NCU02571, acetyl-CoA C-acetyltransferase in Neurospora crassa

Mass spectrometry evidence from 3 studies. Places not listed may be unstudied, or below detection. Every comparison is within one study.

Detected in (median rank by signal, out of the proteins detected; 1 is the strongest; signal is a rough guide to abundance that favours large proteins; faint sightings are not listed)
- cultured cells: rank 200 of 3200 (2 studies, 140 to 250)
- mycelium: rank 250 of 3600 (1 study)
- conidia: rank 370 of 3600 (1 study)